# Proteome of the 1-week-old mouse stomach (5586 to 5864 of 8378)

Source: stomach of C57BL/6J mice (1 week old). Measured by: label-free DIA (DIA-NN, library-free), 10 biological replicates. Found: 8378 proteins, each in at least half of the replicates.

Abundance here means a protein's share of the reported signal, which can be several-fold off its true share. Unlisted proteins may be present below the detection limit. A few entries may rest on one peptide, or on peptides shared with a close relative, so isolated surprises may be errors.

  Szrd1 – SUZ RNA-binding domain-containing [7.9 ppm]
  Zfand2b – AN1-type zinc finger protein 2B [7.9 ppm]
  Kifap3 – Kinesin-associated protein 3 [7.9 ppm]
  Lpcat1 – Lysophosphatidylcholine acyltransferase 1 [7.9 ppm]
  Ero1b – ERO1-like protein beta [7.9 ppm]
  Selenos – Selenoprotein S [7.9 ppm]
  Znf593 – Zinc finger protein 593 [7.9 ppm]
  Nbn – Nibrin [7.9 ppm]
  Epha2 – Ephrin type-A receptor 2 [7.9 ppm]
  Acp7 – Acid phosphatase type 7 [7.9 ppm]
  Atg4b – Cysteine protease ATG4B [7.9 ppm]
  Mmgt1 – ER membrane protein complex subunit 5 [7.9 ppm, seen in 9 of 10]
  Arvcf – Splicing regulator ARVCF [7.9 ppm]
  Zmat2 – Zinc finger matrin-type protein 2 [7.9 ppm]
  Riox2 – Ribosomal oxygenase 2 [7.9 ppm]
  Tubgcp2 – Gamma-tubulin complex component 2 [7.9 ppm]
  Jak3 – Tyrosine-protein kinase JAK3 [7.9 ppm]
  Etfrf1 – Electron transfer flavoprotein regulatory factor 1 [7.9 ppm]
  Aadac – Arylacetamide deacetylase [7.8 ppm, seen in 9 of 10]
  Tap1 – Antigen peptide transporter 1 [7.8 ppm, seen in 9 of 10]
  Kiaa0319l – Dyslexia-associated protein KIAA0319-like protein [7.8 ppm]
  Tmem176a – Transmembrane protein 176A [7.8 ppm, seen in 9 of 10]
  Phf14 – PHD finger protein 14 [7.8 ppm]
  Nemf – Ribosome quality control complex subunit NEMF [7.8 ppm]
  Rngtt – mRNA-capping enzyme [7.8 ppm]
  Sod3 – Extracellular superoxide dismutase [Cu-Zn] [7.8 ppm]
  Slc25a17 – Peroxisomal membrane protein PMP34 [7.8 ppm]
  Prdx6b – Peroxiredoxin-6 [7.8 ppm]
  Pam16 – Mitochondrial import inner membrane translocase subunit TIM16 [7.8 ppm]
  Rbm38 – RNA-binding protein 38 [7.8 ppm, seen in 9 of 10]
  Epn3 – Epsin-3 [7.8 ppm]
  Tppp2 – Tubulin polymerization-promoting protein family member 2 [7.8 ppm, seen in 9 of 10]
  Tor3a – Torsin-3A [7.8 ppm]
  Atp6v0a2 – V-type proton ATPase 116 kDa subunit a 2 [7.8 ppm]
  Q9CRC3 – UPF0235 protein C15orf40 homolog [7.8 ppm, seen in 7 of 10]
  Ggta1l1 – N-acetyllactosaminide alpha-1,3-galactosyltransferase-like 1 [7.8 ppm]
  Ciao3 – Cytosolic iron-sulfur assembly component 3 [7.8 ppm]
  Ap3s2 – AP-3 complex subunit sigma-2 [7.8 ppm, seen in 6 of 10]
  Acsbg1 – Long-chain-fatty-acid--CoA ligase ACSBG1 [7.8 ppm]
  Cetn2 – Centrin-2 [7.8 ppm]
  Desi1 – Desumoylating isopeptidase 1 [7.8 ppm, seen in 7 of 10]
  Thg1l – Probable tRNA(His) guanylyltransferase [7.8 ppm, seen in 8 of 10]
  Pdk4 – [Pyruvate dehydrogenase (acetyl-transferring)] kinase isozyme 4, mitochondrial [7.8 ppm]
  Ikbkg – NF-kappa-B essential modulator [7.8 ppm]
  Serinc2 – Serine incorporator 2 [7.8 ppm]
  Asf1a – Histone chaperone ASF1A [7.8 ppm]
  Pik3c2a – Phosphatidylinositol 4-phosphate 3-kinase C2 domain-containing subunit alpha [7.8 ppm]
  Ifih1 – Interferon-induced helicase C domain-containing protein 1 [7.7 ppm]
  Crym – Ketimine reductase mu-crystallin [7.7 ppm]
  Wnk2 – Serine/threonine-protein kinase WNK2 [7.7 ppm]
  Aven – Cell death regulator Aven [7.7 ppm]
  Hmcn1 – Hemicentin-1 [7.7 ppm]
  Tgoln1 – Trans-Golgi network integral membrane protein 1 [7.7 ppm]
  Tgfbr3 – Transforming growth factor beta receptor type 3 [7.7 ppm]
  Dhx16 – RNA helicase [7.7 ppm]
  Nrp1 – Neuropilin-1 [7.7 ppm]
  Cops7b – COP9 signalosome complex subunit 7b [7.7 ppm, seen in 9 of 10]
  Nectin1 – Nectin-1 [7.7 ppm]
  Tmc4 – Voltage-gated chloride channel TMC4 [7.7 ppm, seen in 5 of 10]
  Nadsyn1 – Glutamine-dependent NAD(+) synthetase [7.7 ppm]
  Rere – Arginine-glutamic acid dipeptide repeats protein [7.7 ppm]
  Cpne2 – Copine-2 [7.7 ppm]
  Tmub1 – Transmembrane and ubiquitin-like domain-containing protein 1 [7.7 ppm, seen in 9 of 10]
  Rmc1 – Regulator of MON1-CCZ1 complex [7.7 ppm]
  Cyp2d22 – Cytochrome P450 [7.7 ppm]
  Tbc1d22a – TBC1 domain family member 22A [7.7 ppm]
  F13b – Coagulation factor XIII B chain [7.7 ppm, seen in 8 of 10]
  Fbxo4 – F-box only protein 4 [7.7 ppm]
  Asah2 – Neutral ceramidase [7.7 ppm]
  Cyfip2 – Cytoplasmic FMR1-interacting protein 2 [7.7 ppm]
  Sh3pxd2a – SH3 and PX domain-containing protein 2A [7.7 ppm]
  Mtres1 – Mitochondrial transcription rescue factor 1 [7.7 ppm]
  Pwp2 – Periodic tryptophan protein 2 homolog [7.7 ppm]
  Ankrd31 – Ankyrin repeat domain-containing protein 31 [7.7 ppm, seen in 7 of 10]
  Pvr – Poliovirus receptor [7.7 ppm, seen in 6 of 10]
  Tstd3 – Thiosulfate sulfurtransferase/rhodanese-like domain-containing protein 3 [7.7 ppm]
  Ca8 – Carbonic anhydrase-related protein [7.7 ppm]
  Lrch3 – DISP complex protein LRCH3 [7.7 ppm]
  Tmem87b – Transmembrane protein 87B [7.7 ppm]
  Wiz – Protein Wiz [7.7 ppm]
  Znfx1 – NFX1-type zinc finger-containing protein 1 [7.7 ppm]
  Rps6kb2 – Ribosomal protein S6 kinase beta-2 [7.7 ppm]
  Pomgnt2 – Protein O-linked-mannose beta-1,4-N-acetylglucosaminyltransferase 2 [7.7 ppm]
  Ubl7 – Ubiquitin-like protein 7 [7.6 ppm]
  Igkv4-61 – Immunoglobulin kappa chain variable 4-61 [7.6 ppm, seen in 8 of 10]
  Twsg1 – Twisted gastrulation protein homolog 1 [7.6 ppm]
  Ubp1 – Upstream-binding protein 1 [7.6 ppm]
  Miga2 – Mitoguardin 2 [7.6 ppm]
  Wapl – Wings apart-like protein homolog [7.6 ppm]
  Ifrd2 – Interferon-related developmental regulator 2 [7.6 ppm, seen in 8 of 10]
  Tnip1 – TNFAIP3-interacting protein 1 [7.6 ppm]
  Smtnl2 – Smoothelin-like protein 2 [7.6 ppm]
  Kalrn – Kalirin [7.6 ppm]
  Ano1 – Anoctamin-1 [7.6 ppm]
  Rasef – Ras and EF-hand domain-containing protein homolog [7.6 ppm, seen in 9 of 10]
  Glmp – Glycosylated lysosomal membrane protein [7.6 ppm]
  Camk2b – Calcium/calmodulin-dependent protein kinase type II subunit beta [7.6 ppm, seen in 9 of 10]
  Scai – Protein SCAI [7.6 ppm]
  Cript – Cysteine-rich PDZ-binding protein [7.6 ppm]
  Dock10 – Dedicator of cytokinesis protein 10 [7.6 ppm]
  Chm – Rab proteins geranylgeranyltransferase component A 1 [7.6 ppm]
  Gk5 – Glycerol kinase 5 [7.6 ppm, seen in 8 of 10]
  G6pc3 – Glucose-6-phosphatase 3 [7.6 ppm]
  Sytl2 – Synaptotagmin-like protein 2 [7.6 ppm]
  Nbeal2 – Neurobeachin-like protein 2 [7.5 ppm]
  Mindy3 – Ubiquitin carboxyl-terminal hydrolase MINDY-3 [7.5 ppm]
  Ddx49 – Probable ATP-dependent RNA helicase DDX49 [7.5 ppm]
  Chaf1a – Chromatin assembly factor 1 subunit A [7.5 ppm]
  Pola1 – DNA polymerase alpha catalytic subunit [7.5 ppm]
  Furin – Furin [7.5 ppm, seen in 8 of 10]
  Cdh3 – Cadherin-3 [7.5 ppm]
  Lcn2 – Neutrophil gelatinase-associated lipocalin [7.5 ppm]
  Klhl22 – Kelch-like protein 22 [7.5 ppm]
  Mcm3ap – Germinal-center associated nuclear protein [7.5 ppm]
  Oard1 – ADP-ribose glycohydrolase OARD1 [7.5 ppm]
  Slc35b4 – Nucleotide sugar transporter SLC35B4 [7.5 ppm, seen in 5 of 10]
  Samd4a – Protein Smaug homolog 1 [7.5 ppm]
  Mak16 – Protein MAK16 homolog [7.5 ppm]
  Ednra – Endothelin-1 receptor [7.5 ppm, seen in 7 of 10]
  Rptor – Regulatory-associated protein of mTOR [7.5 ppm]
  Cercam – Inactive glycosyltransferase 25 family member 3 [7.5 ppm]
  Clk3 – Dual specificity protein kinase CLK3 [7.5 ppm]
  Ttc9c – Tetratricopeptide repeat protein 9C [7.5 ppm]
  Taok1 – Serine/threonine-protein kinase TAO1 [7.5 ppm]
  Hira – Protein HIRA [7.5 ppm]
  Tax1bp1 – Tax1-binding protein 1 homolog [7.5 ppm]
  Gab1 – GRB2-associated-binding protein 1 [7.5 ppm]
  Trappc9 – Trafficking protein particle complex subunit 9 [7.4 ppm]
  Slc25a35 – Solute carrier family 25 member 35 [7.4 ppm]
  Ppp1r3d – Protein phosphatase 1 regulatory subunit [7.4 ppm]
  Ccdc144b – Coiled-coil domain-containing 144B [7.4 ppm]
  Clec11a – C-type lectin domain family 11 member A [7.4 ppm]
  Wwp2 – NEDD4-like E3 ubiquitin-protein ligase WWP2 [7.4 ppm, seen in 8 of 10]
  Parg – Poly(ADP-ribose) glycohydrolase [7.4 ppm]
  Scaf1 – Splicing factor, arginine/serine-rich 19 [7.4 ppm]
  Abcd1 – ATP-binding cassette sub-family D member 1 [7.4 ppm]
  Nbea – Neurobeachin [7.4 ppm]
  Aox1 – Aldehyde oxidase 1 [7.4 ppm, seen in 7 of 10]
  Hdac7 – Histone deacetylase 7 [7.4 ppm, seen in 9 of 10]
  Cuedc1 – CUE domain-containing protein 1 [7.4 ppm, seen in 7 of 10]
  Elavl4 – ELAV-like protein 4 [7.4 ppm]
  Wdr47 – WD repeat-containing protein 47 [7.4 ppm]
  Pglyrp1 – Peptidoglycan recognition protein 1 [7.4 ppm]
  Dlg2 – Disks large homolog 2 [7.4 ppm]
  Ormdl1 – ORM1-like protein 1 [7.4 ppm]
  Dock11 – Dedicator of cytokinesis protein 11 [7.4 ppm]
  Stim2 – Stromal interaction molecule 2 [7.4 ppm]
  Pptc7 – Protein phosphatase PTC7 homolog [7.4 ppm]
  Anks1b – Ankyrin repeat and sterile alpha motif domain-containing protein 1B [7.4 ppm, seen in 5 of 10]
  Tmem35a – Novel acetylcholine receptor chaperone [7.4 ppm]
  Neo1 – Neogenin [7.4 ppm]
  Rrm2 – Ribonucleoside-diphosphate reductase subunit M2 [7.4 ppm, seen in 9 of 10]
  Utp3 – Something about silencing protein 10 [7.4 ppm, seen in 9 of 10]
  Ptprj – Receptor-type tyrosine-protein phosphatase eta [7.3 ppm, seen in 9 of 10]
  Daam2 – Disheveled-associated activator of morphogenesis 2 [7.3 ppm]
  Crtc2 – CREB-regulated transcription coactivator 2 [7.3 ppm, seen in 8 of 10]
  Pex11b – Peroxisomal membrane protein 11B [7.3 ppm]
  Sars2 – Serine--tRNA ligase, mitochondrial [7.3 ppm]
  Stfa2 – Stefin-2 [7.3 ppm]
  Ighv6-3 – Immunoglobulin heavy variable 6-3 [7.3 ppm]
  Dctpp1 – dCTP pyrophosphatase 1 [7.3 ppm]
  Inpp5b – Type II inositol 1,4,5-trisphosphate 5-phosphatase [7.3 ppm]
  Slc27a3 – Long-chain fatty acid transport protein 3 [7.3 ppm]
  Siae – Sialate O-acetylesterase [7.3 ppm]
  Rce1 – CAAX prenyl protease 2 [7.3 ppm]
  Arhgef5 – Rho guanine nucleotide exchange factor 5 [7.3 ppm]
  Prkrip1 – PRKR-interacting protein 1 [7.3 ppm, seen in 9 of 10]
  Patj – InaD-like protein [7.3 ppm, seen in 9 of 10]
  Pdxp – Chronophin [7.3 ppm]
  Borcs7 – BLOC-1-related complex subunit 7 [7.3 ppm]
  COA4 – Cytochrome c oxidase assembly factor 4 homolog, mitochondrial [7.3 ppm, seen in 9 of 10]
  Avl9 – Late secretory pathway protein AVL9 homolog [7.3 ppm]
  Enpp4 – Bis(5'-adenosyl)-triphosphatase enpp4 [7.3 ppm]
  Fut8 – Alpha-(1,6)-fucosyltransferase [7.3 ppm]
  Tut7 – Terminal uridylyltransferase 7 [7.3 ppm]
  Idua – Alpha-L-iduronidase [7.3 ppm, seen in 8 of 10]
  Pdzd8 – PDZ domain-containing protein 8 [7.3 ppm]
  Fbxl20 – F-box/LRR-repeat protein 20 [7.3 ppm]
  Prmt9 – Protein arginine N-methyltransferase 9 [7.3 ppm]
  C1galt1c1 – C1GALT1-specific chaperone 1 [7.3 ppm, seen in 9 of 10]
  B3gnt6 – Acetylgalactosaminyl-O-glycosyl-glycoprotein beta-1,3-N-acetylglucosaminyltransferase [7.3 ppm, seen in 5 of 10]
  Nadk – NAD kinase [7.3 ppm]
  Hmgn3 – High mobility group nucleosome-binding domain-containing protein 3 [7.3 ppm, seen in 9 of 10]
  Grik2 – Glutamate receptor ionotropic, kainate 2 [7.3 ppm, seen in 8 of 10]
  Efnb1 – Ephrin-B1 [7.3 ppm]
  Ddx41 – Probable ATP-dependent RNA helicase DDX41 [7.3 ppm]
  Gas6 – Growth arrest-specific protein 6 [7.3 ppm]
  Ntaq1 – Protein N-terminal glutamine amidohydrolase [7.2 ppm]
  Aasdhppt – L-aminoadipate-semialdehyde dehydrogenase-phosphopantetheinyl transferase [7.2 ppm]
  Ttc4 – Tetratricopeptide repeat protein 4 [7.2 ppm]
  Ccdc51 – Mitochondrial potassium channel [7.2 ppm]
  Exosc1 – Exosome complex component CSL4 [7.2 ppm]
  Washc2 – WASH complex subunit 2 [7.2 ppm]
  Oasl1 – 2'-5'-oligoadenylate synthase-like protein 1 [7.2 ppm]
  Ncor1 – Nuclear receptor corepressor 1 [7.2 ppm]
  Hmg20a – High mobility group protein 20A [7.2 ppm]
  Serpinb3c – Serine (Or cysteine) peptidase inhibitor, clade B, member 3C [7.2 ppm]
  Fdx2 – Ferredoxin-2, mitochondrial [7.2 ppm]
  Bloc1s1 – Biogenesis of lysosome-related organelles complex 1 subunit 1 [7.2 ppm]
  Dnajb5 – DnaJ homolog subfamily B member 5 [7.2 ppm]
  Bckdk – Branched-chain alpha-ketoacid dehydrogenase kinase [7.2 ppm]
  Bms1 – BMS1 homolog, ribosome assembly protein (Yeast) [7.2 ppm]
  Iigp1 – Interferon-inducible GTPase 1 [7.2 ppm]
  Srpx – Sushi-repeat-containing protein SRPX [7.2 ppm]
  Slc44a4 – Choline transporter-like protein 4 [7.2 ppm, seen in 9 of 10]
  Cdc42se1 – CDC42 small effector protein 1 [7.2 ppm]
  Chd2 – Chromodomain-helicase-DNA-binding protein 2 [7.2 ppm]
  Arhgef33 – Rho guanine nucleotide exchange factor 33 [7.2 ppm, seen in 6 of 10]
  Fam162b – Protein FAM162B [7.2 ppm, seen in 9 of 10]
  Sync – Syncoilin [7.2 ppm]
  Bet1l – BET1-like protein [7.2 ppm]
  Mkrn2 – E3 ubiquitin-protein ligase makorin-2 [7.2 ppm]
  Kifc1 – Kinesin-like protein KIFC1 [7.2 ppm]
  Med12 – Mediator of RNA polymerase II transcription subunit 12 [7.2 ppm]
  Cadm3 – Cell adhesion molecule 3 [7.2 ppm]
  Q8C5K5 – Uncharacterized protein CXorf38 homolog [7.2 ppm, seen in 8 of 10]
  Med4 – Mediator of RNA polymerase II transcription subunit 4 [7.2 ppm]
  Muc4 – Mucin-4 [7.2 ppm, seen in 6 of 10]
  Oas1a – 2'-5'-oligoadenylate synthase 1A [7.2 ppm]
  Tbc1d2b – TBC1 domain family member 2B [7.2 ppm]
  Atxn3 – Ataxin-3 [7.2 ppm]
  Arhgap5 – Rho GTPase-activating protein 5 [7.2 ppm]
  Tor1a – Torsin-1A [7.2 ppm]
  Dach1 – Dachshund homolog 1 [7.2 ppm]
  Myorg – Myogenesis-regulating glycosidase [7.2 ppm]
  Rab24 – Ras-related protein Rab-24 [7.2 ppm]
  Gpatch1 – G patch domain-containing protein 1 [7.2 ppm, seen in 6 of 10]
  Txnrd3 – Thioredoxin reductase 3 [7.1 ppm]
  Chn1 – N-chimaerin [7.1 ppm]
  Rsrc2 – Arginine/serine-rich coiled-coil protein 2 [7.1 ppm]
  Prkar1b – cAMP-dependent protein kinase type I-beta regulatory subunit [7.1 ppm]
  Tmem186 – Transmembrane protein 186 [7.1 ppm]
  Dcaf12 – DDB1- and CUL4-associated factor 12 [7.1 ppm, seen in 9 of 10]
  Gpr107 – Protein GPR107 [7.1 ppm]
  Ranbp9 – Ran-binding protein 9 [7.1 ppm]
  Slc38a10 – Solute carrier family 38 member 10 [7.1 ppm]
  Rrp15 – RRP15-like protein [7.1 ppm]
  Dnaja4 – DnaJ homolog subfamily A member 4 [7.1 ppm]
  Tmem164 – Transmembrane protein 164 [7.1 ppm]
  Wdfy3 – WD repeat and FYVE domain-containing protein 3 [7.1 ppm]
  Lhpp – Phospholysine phosphohistidine inorganic pyrophosphate phosphatase [7.1 ppm]
  Bod1l – Biorientation of chromosomes in cell division protein 1-like 1 [7.1 ppm]
  Rfx1 – MHC class II regulatory factor RFX1 [7.1 ppm]
  Ppp2r5b – Serine/threonine-protein phosphatase 2A 56 kDa regulatory subunit beta isoform [7.1 ppm]
  Ralgps1 – Ras-specific guanine nucleotide-releasing factor RalGPS1 [7.1 ppm, seen in 8 of 10]
  Zc3h7a – Zinc finger CCCH type-containing 7 A [7.1 ppm, seen in 5 of 10]
  Wdr4 – tRNA (guanine-N(7)-)-methyltransferase non-catalytic subunit WDR4 [7.1 ppm]
  Susd1 – Sushi domain-containing 1 [7.1 ppm, seen in 8 of 10]
  Pick1 – PRKCA-binding protein [7.1 ppm]
  Fut2 – Galactoside alpha-(1,2)-fucosyltransferase 2 [7 ppm]
  Dnajc17 – DnaJ homolog subfamily C member 17 [7 ppm]
  Herc2 – E3 ubiquitin-protein ligase HERC2 [7 ppm, seen in 6 of 10]
  Fgfr1op2 – FGFR1 oncogene partner 2 homolog [7 ppm]
  Gmfg – Glia maturation factor gamma [7 ppm]
  Sfswap – Splicing factor, suppressor of white-apricot homolog [7 ppm]
  Znf148 – Zinc finger protein 148 [7 ppm]
  Letmd1 – LETM1 domain-containing protein 1 [7 ppm]
  Abcb1a – ATP-dependent translocase ABCB1 [7 ppm]
  Aldh1a3 – Retinaldehyde dehydrogenase 3 [7 ppm]
  Sv2a – Synaptic vesicle glycoprotein 2A [7 ppm, seen in 8 of 10]
  Nelfe – Negative elongation factor E [7 ppm]
  Phyhip – Phytanoyl-CoA hydroxylase-interacting protein [7 ppm]
  Lsr – Lipolysis-stimulated lipoprotein receptor [7 ppm]
  Selenoo – Protein adenylyltransferase SelO, mitochondrial [7 ppm]
  Dhx57 – Putative ATP-dependent RNA helicase DHX57 [7 ppm]
  Ramac – RNA guanine-N7 methyltransferase activating subunit [7 ppm]
  Otud4 – OTU domain-containing protein 4 [7 ppm]
  Brpf3 – Bromodomain and PHD finger-containing protein 3 [7 ppm]
  Taf7 – Transcription initiation factor TFIID subunit 7 [7 ppm]
  Stk38l – Serine/threonine-protein kinase 38-like [7 ppm]
  Phactr2 – Phosphatase and actin regulator [7 ppm]
  Spire1 – Protein spire homolog 1 [7 ppm, seen in 6 of 10]
  Lsamp – Limbic system-associated membrane protein [7 ppm]
  Isg20l2 – Interferon-stimulated 20 kDa exonuclease-like 2 [7 ppm]
  Ndc1 – Nucleoporin NDC1 [6.9 ppm]
  Nf2 – Merlin [6.9 ppm]
  Arl6 – ADP-ribosylation factor-like protein 6 [6.9 ppm]
  Gch1 – GTP cyclohydrolase 1 [6.9 ppm]
  Ces2e – Pyrethroid hydrolase Ces2e [6.9 ppm, seen in 9 of 10]